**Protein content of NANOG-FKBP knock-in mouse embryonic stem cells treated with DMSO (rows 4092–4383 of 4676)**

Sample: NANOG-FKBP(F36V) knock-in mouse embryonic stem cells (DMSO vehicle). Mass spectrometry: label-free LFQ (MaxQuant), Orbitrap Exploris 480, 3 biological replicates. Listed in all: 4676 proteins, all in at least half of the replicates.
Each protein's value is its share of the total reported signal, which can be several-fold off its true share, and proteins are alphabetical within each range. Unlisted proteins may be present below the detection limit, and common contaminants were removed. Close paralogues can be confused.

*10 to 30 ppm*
• Aamdc (Mth938 domain-containing protein)
• Acot1/Acot6/Acot5/… (Acyl-coenzyme A thioesterase 1)
• Ada (Adenosine deaminase)
• Aftph (Aftiphilin)
• Aga (N(4)-(beta-N-acetylglucosaminyl)-L-asparaginase)
• Agfg2 (Arf-GAP domain and FG repeat-containing protein 2)
• Akap13 (A-kinase anchor protein 13)
• Aldh1b1 (Aldehyde dehydrogenase X, mitochondrial)
• Alkbh7 (Alpha-ketoglutarate-dependent dioxygenase alkB homolog 7, mitochondrial)
• Ammecr1l (AMMECR1-like protein)
• Ankle2 (Ankyrin repeat and LEM domain-containing protein 2)
• Ankrd49 (Ankyrin repeat domain-containing protein 49)
• Arfgef1 (Brefeldin A-inhibited guanine nucleotide-exchange protein 1)
• Arid4a (AT-rich interactive domain-containing protein 4A)
• Arl6ip4 (ADP-ribosylation factor-like protein 6-interacting protein 4)
• Atpaf1 (ATP synthase mitochondrial F1 complex assembly factor 1)
• Auh (Methylglutaconyl-CoA hydratase, mitochondrial)
• Aurkc (Aurora kinase C)
• Bag5 (BAG family molecular chaperone regulator 5)
• Banp (Protein BANP)
• Baz2b (Bromodomain adjacent to zinc finger domain protein 2B)
• Bcl10 (B-cell lymphoma/leukemia 10)
• Bcl2l14 (Apoptosis facilitator Bcl-2-like protein 14)
• Bhmt (Betaine--homocysteine S-methyltransferase 1)
• Blvra (Biliverdin reductase A)
• Bnip1 (Vesicle transport protein SEC20)
• Camsap1 (Calmodulin-regulated spectrin-associated protein 1)
• Ccdc117 (Coiled-coil domain-containing protein 117)
• Ccdc50 (Coiled-coil domain-containing protein 50)
• Ccdc77 (Coiled-coil domain-containing protein 77)
• Ccnb2 (G2/mitotic-specific cyclin-B2)
• Cdc6 (Cell division control protein 6 homolog)
• Cdyl (Chromodomain Y-like protein)
• Cecr2 (Chromatin remodeling regulator CECR2)
• Cenpo (Centromere protein O)
• Cers5 (Ceramide synthase 5)
• Cfap298 (Cilia- and flagella-associated protein 298)
• Chka (Choline kinase alpha)
• Clcc1 (Chloride channel CLIC-like protein 1)
• Clcn6 (H(+)/Cl(-) exchange transporter 6)
• Clk1/Clk4 (Dual specificity protein kinase CLK1)
• Commd1 (COMM domain-containing protein 1)
• Commd4 (COMM domain-containing protein 4)
• Coq5 (2-methoxy-6-polyprenyl-1,4-benzoquinol methylase, mitochondrial)
• Creld1 (Protein disulfide isomerase Creld1)
• Crip2 (Cysteine-rich protein 2)
• Ddx28 (Probable ATP-dependent RNA helicase DDX28)
• Ddx55 (ATP-dependent RNA helicase DDX55)
• Diaph3 (Protein diaphanous homolog 3)
• Dnttip1 (Deoxynucleotidyltransferase terminal-interacting protein 1)
• Dph1 (2-(3-amino-3-carboxypropyl)histidine synthase subunit 1)
• Dph5 (Diphthine methyl ester synthase)
• Dpysl5 (Dihydropyrimidinase-related protein 5)
• Dtd1 (D-aminoacyl-tRNA deacylase 1)
• Dus1l (tRNA-dihydrouridine(16/17) synthase [NAD(P)(+)]-like)
• Ears2 (Nondiscriminating glutamyl-tRNA synthetase EARS2, mitochondrial)
• Elp5 (Elongator complex protein 5)
• Elp6 (Elongator complex protein 6)
• Eng (Endoglin)
• Eno3 (Beta-enolase)
• Epb41l3 (Band 4.1-like protein 3)
• Ephx1 (Epoxide hydrolase 1)
• Eps8l2 (Epidermal growth factor receptor kinase substrate 8-like protein 2)
• Ercc3 (General transcription and DNA repair factor IIH helicase/translocase subunit XPB)
• Ercc4 (DNA repair endonuclease XPF)
• Ergic2 (Endoplasmic reticulum-Golgi intermediate compartment protein 2)
• Erlec1 (Endoplasmic reticulum lectin 1)
• Ess2 (Splicing factor ESS-2 homolog)
• Etv6 (Transcription factor ETV6)
• Fam107b (Protein FAM107B)
• Fbxo28 (F-box only protein 28)
• Fbxo5 (F-box only protein 5)
• Fcho2 (F-BAR domain only protein 2)
• Fcsk (L-fucose kinase)
• Fhip1b (FHF complex subunit HOOK-interacting protein 1B)
• Foxo3 (Forkhead box protein O3)
• Fra10ac1 (Protein FRA10AC1 homolog)
• Fxyd6 (FXYD domain-containing ion transport regulator 6)
• Gcc1 (GRIP and coiled-coil domain-containing protein 1)
• Ggnbp2 (Gametogenetin-binding protein 2)
• Git2 (ARF GTPase-activating protein GIT2)
• Gmeb1 (Glucocorticoid modulatory element-binding protein 1)
• Gmeb2 (Glucocorticoid modulatory element-binding protein 2)
• Golga7 (Golgin subfamily A member 7)
• Golm2 (Protein GOLM2)
• Golph3l (Golgi phosphoprotein 3-like)
• Gopc (Golgi-associated PDZ and coiled-coil motif-containing protein)
• Gpn3 (GPN-loop GTPase 3)
• Grtp1 (Growth hormone-regulated TBC protein 1)
• Gstz1 (Maleylacetoacetate isomerase)
• Gtf2h3 (General transcription factor IIH subunit 3)
• Hars2 (Histidine--tRNA ligase, mitochondrial)
• Haus1 (HAUS augmin-like complex subunit 1)
• Hif1an (Hypoxia-inducible factor 1-alpha inhibitor)
• Higd1a (HIG1 domain family member 1A, mitochondrial)
• Hjurp (Holliday junction recognition protein)
• Hmg20b (SWI/SNF-related matrix-associated actin-dependent regulator of chromatin subfamily E member 1-related)
• Homer3 (Homer protein homolog 3)
• Hsdl1 (Inactive hydroxysteroid dehydrogenase-like protein 1)
• Hspa1a/Hspa1b (Heat shock 70 kDa protein 1A)
• Htt (Huntingtin)
• Ifrd1 (Interferon-related developmental regulator 1)
• Itfg2 (KICSTOR complex protein ITFG2)
• Itgb3bp (Centromere protein R)
• Itpka (Inositol-trisphosphate 3-kinase A)
• Jade3 (Protein Jade-3)
• Kank3 (KN motif and ankyrin repeat domain-containing protein 3)
• Kbtbd11 (Kelch repeat and BTB domain-containing protein 11)
• Kbtbd8 (Kelch repeat and BTB domain-containing protein 8)
• Kin (DNA/RNA-binding protein KIN17)
• Klf2 (Krueppel-like factor 2)
• Lancl2 (LanC-like protein 2)
• Lcmt2 (tRNA wybutosine-synthesizing protein 4)
• Lemd2 (LEM domain-containing protein 2)
• Lonp2 (Lon protease homolog 2, peroxisomal)
• Lrch1 (Leucine-rich repeat and calponin homology domain-containing protein 1)
• Lsm11 (U7 snRNA-associated Sm-like protein LSm11)
• Man2c1 (Alpha-mannosidase 2C1)
• Map3k4 (Mitogen-activated protein kinase kinase kinase 4)
• Map4k5 (Mitogen-activated protein kinase kinase kinase kinase 5)
• Map7d1 (MAP7 domain-containing protein 1)
• Mapda (N6-Methyl-AMP deaminase)
• Mars2 (Methionine--tRNA ligase, mitochondrial)
• Mcm10 (Protein MCM10 homolog)
• Med26 (Mediator of RNA polymerase II transcription subunit 26)
• Med7 (Mediator of RNA polymerase II transcription subunit 7)
• Mettl14 (N(6)-adenosine-methyltransferase non-catalytic subunit METTL14)
• Mis18bp1 (Mis18-binding protein 1)
• Mitd1 (MIT domain-containing protein 1)
• Mob2 (MOB kinase activator 2)
• Mras (Ras-related protein M-Ras)
• Mrm3 (rRNA methyltransferase 3, mitochondrial)
• Mrpl10 (Large ribosomal subunit protein uL10m)
• Mrpl18 (Large ribosomal subunit protein uL18m)
• Mrpl53 (Large ribosomal subunit protein mL53)
• Mrps17 (Small ribosomal subunit protein uS17m)
• Mrps18a (Large ribosomal subunit protein mL66)
• Mrps2 (Small ribosomal subunit protein uS2m)
• Mtmr2 (Phosphatidylinositol-3,5-bisphosphate 3-phosphatase MTMR2)
• Mtres1 (Mitochondrial transcription rescue factor 1)
• Mtrr (Methionine synthase reductase)
• Myd88 (Myeloid differentiation primary response protein MyD88)
• Myorg (Myogenesis-regulating glycosidase)
• N4bp2l2 (NEDD4-binding protein 2-like 2)
• Nectin1 (Nectin-1)
• Nek3 (Serine/threonine-protein kinase Nek3)
• Nf2 (Merlin)
• Nfrkb (Nuclear factor related to kappa-B-binding protein)
• Nherf2 (Na(+)/H(+) exchange regulatory cofactor NHE-RF2)
• Nit1 (Deaminated glutathione amidase)
• Noa1 (Nitric oxide-associated protein 1)
• Nol12 (Nucleolar protein 12)
• Nr5a2 (Nuclear receptor subfamily 5 group A member 2)
• Nxn (Nucleoredoxin)
• Ogfod1 (Prolyl 3-hydroxylase OGFOD1)
• Oplah (5-oxoprolinase)
• Pacsin3 (Protein kinase C and casein kinase II substrate protein 3)
• Pan2 (PAN2-PAN3 deadenylation complex catalytic subunit Pan2)
• Pdlim7 (PDZ and LIM domain protein 7)
• Pdxp (Chronophin)
• Pdzd11 (PDZ domain-containing protein 11)
• Pex1 (Peroxisomal ATPase PEX1)
• Pex13 (Peroxisomal membrane protein PEX13)
• Phaf1 (Phagosome assembly factor 1)
• Phf10 (PHD finger protein 10)
• Phf20 (PHD finger protein 20)
• Phrf1 (PHD and RING finger domain-containing protein 1)
• Pip4p1 (Type 1 phosphatidylinositol 4,5-bisphosphate 4-phosphatase)
• Pla2g15 (Lysosomal phospholipase A and acyltransferase)
• Plcg2 (1-phosphatidylinositol 4,5-bisphosphate phosphodiesterase gamma-2)
• Pld3 (5'-3' exonuclease PLD3)
• Plekhg5 (Pleckstrin homology domain-containing family G member 5)
• Pole4 (DNA polymerase epsilon subunit 4)
• Ppfibp1 (Liprin-beta-1)
• Ppic (Peptidyl-prolyl cis-trans isomerase C)
• Prdm10 (PR domain zinc finger protein 10)
• Prkra (Interferon-inducible double-stranded RNA-dependent protein kinase activator A)
• Prkx (cAMP-dependent protein kinase catalytic subunit PRKX)
• Prmt6 (Protein arginine N-methyltransferase 6)
• Prodh (Proline dehydrogenase 1, mitochondrial)
• Prpf39 (Pre-mRNA-processing factor 39)
• Prr12 (Proline-rich protein 12)
• Psmg3 (Proteasome assembly chaperone 3)
• Ptcd1 (Pentatricopeptide repeat-containing protein 1, mitochondrial)
• Ptprf (Receptor-type tyrosine-protein phosphatase F)
• Ptprk (Receptor-type tyrosine-protein phosphatase kappa)
• Q3TTL0 (Uncharacterized protein C3orf38 homolog)
• Q9CRC3 (UPF0235 protein C15orf40 homolog)
• Rabepk (Rab9 effector protein with kelch motifs)
• Rabl6 (Rab-like protein 6)
• Rad18 (E3 ubiquitin-protein ligase RAD18)
• Rap1gds1 (Rap1 GTPase-GDP dissociation stimulator 1)
• Rbms2 (RNA-binding motif, single-stranded-interacting protein 2)
• Rbmx2 (RNA-binding motif protein, X-linked 2)
• Rcn3 (Reticulocalbin-3)
• Reep4 (Receptor expression-enhancing protein 4)
• Rela (Transcription factor p65)
• Rhot1 (Mitochondrial Rho GTPase 1)
• Rhpn2 (Rhophilin-2)
• Rmi1 (RecQ-mediated genome instability protein 1)
• Rnaset2b/Rnaset2a (Ribonuclease T2-B)
• Rnf126 (E3 ubiquitin-protein ligase RNF126)
• Rnf214 (RING finger protein 214)
• Rnf25 (E3 ubiquitin-protein ligase RNF25)
• Rnf31 (E3 ubiquitin-protein ligase RNF31)
• Rreb1 (Ras-responsive element-binding protein 1)
• Rtn4ip1 (NAD(P)H oxidoreductase RTN4IP1, mitochondrial)
• Rwdd1 (RWD domain-containing protein 1)
• Samd1 (Sterile alpha motif domain-containing protein 1)
• Scfd2 (Sec1 family domain-containing protein 2)
• Setd6 (N-lysine methyltransferase SETD6)
• Sgo1 (Shugoshin 1)
• Sh3d19 (SH3 domain-containing protein 19)
• Sirt6 (NAD-dependent protein deacylase sirtuin-6)
• Slc20a1 (Sodium-dependent phosphate transporter 1)
• Slc20a2 (Sodium-dependent phosphate transporter 2)
• Slc25a10 (Mitochondrial dicarboxylate carrier)
• Slc39a11 (Zinc transporter ZIP11)
• Slc44a2 (Choline transporter-like protein 2)
• Smarcal1 (SWI/SNF-related matrix-associated actin-dependent regulator of chromatin subfamily A-like protein 1)
• Snap47 (Synaptosomal-associated protein 47)
• Snupn (Snurportin-1)
• Snx8 (Sorting nexin-8)
• Snx9 (Sorting nexin-9)
• Sp2 (Transcription factor Sp2)
• Spag9 (C-Jun-amino-terminal kinase-interacting protein 4)
• Spats2l (SPATS2-like protein)
• Spen (Msx2-interacting protein)
• Stat1 (Signal transducer and activator of transcription 1)
• Stx7 (Syntaxin-7)
• Sufu (Suppressor of fused homolog)
• Synj1 (Synaptojanin-1)
• Tacc1 (Transforming acidic coiled-coil-containing protein 1)
• Tango6 (Transport and Golgi organization protein 6 homolog)
• Taok2 (Serine/threonine-protein kinase TAO2)
• Tax1bp1 (Tax1-binding protein 1 homolog)
• Tbc1d23 (TBC1 domain family member 23)
• Tdp2 (Tyrosyl-DNA phosphodiesterase 2)
• Tdrd3 (Tudor domain-containing protein 3)
• Tes (Testin)
• Tgif1 (Homeobox protein TGIF1)
• Tgs1 (Trimethylguanosine synthase)
• Thada (tRNA (32-2'-O)-methyltransferase regulator THADA)
• Them6 (Protein THEM6)
• Tjap1 (Tight junction-associated protein 1)
• Tmeff1 (Tomoregulin-1)
• Tmem131 (Transmembrane protein 131)
• Tmem201 (Transmembrane protein 201)
• Tmf1 (TATA element modulatory factor)
• Tnrc6c (Trinucleotide repeat-containing gene 6C protein)
• Tor1a (Torsin-1A)
• Tor1aip1 (Torsin-1A-interacting protein 1)
• Tp53 (Cellular tumor antigen p53)
• Traf6 (TNF receptor-associated factor 6)
• Trh (Pro-thyrotropin-releasing hormone)
• Trim26 (Tripartite motif-containing protein 26)
• Trim35 (E3 ubiquitin-protein ligase TRIM35)
• Trip4 (Activating signal cointegrator 1)
• Tsen2 (tRNA-splicing endonuclease subunit Sen2)
• Tyw1 (S-adenosyl-L-methionine-dependent tRNA 4-demethylwyosine synthase TYW1)
• Ubn2 (Ubinuclein-2)
• Ubr1 (E3 ubiquitin-protein ligase UBR1)
• Unk (RING finger protein unkempt homolog)
• Usp3 (Ubiquitin carboxyl-terminal hydrolase 3)
• Usp37 (Ubiquitin carboxyl-terminal hydrolase 37)
• Vps18 (Vacuolar protein sorting-associated protein 18 homolog)
• Vps45 (Vacuolar protein sorting-associated protein 45)
• Vps50 (Syndetin)
• Vrk2 (Serine/threonine-protein kinase VRK2)
• Wac (WW domain-containing adapter protein with coiled-coil)
• Wdr44 (WD repeat-containing protein 44)
• Wdr59 (GATOR2 complex protein WDR59)
• Wdr73 (Integrator complex assembly factor WDR73)
• Wipi2 (WD repeat domain phosphoinositide-interacting protein 2)
• Wwox (WW domain-containing oxidoreductase)
• Yrdc (Threonylcarbamoyl-AMP synthase)
• Zc3h8 (Zinc finger CCCH domain-containing protein 8)
• Zfand6 (AN1-type zinc finger protein 6)
• Zfyve26 (Zinc finger FYVE domain-containing protein 26)
• Zgpat (Zinc finger CCCH-type with G patch domain-containing protein)
• Zmat3 (Zinc finger matrin-type protein 3)
• Zmym3 (Zinc finger MYM-type protein 3)
• Znf143 (Zinc finger protein 143)
• Znf148 (Zinc finger protein 148)
• Znf263 (Zinc finger protein 263)
• Znf346 (Zinc finger protein 346)
• Znf385a (Zinc finger protein 385A)
• Znf462 (Zinc finger protein 462)
• Znf654 (Zinc finger protein 654)
• Znrd2 (Protein ZNRD2)
• Znrf2 (E3 ubiquitin-protein ligase ZNRF2)
• Zrsr2 (U2 small nuclear ribonucleoprotein auxiliary factor 35 kDa subunit-related protein 2)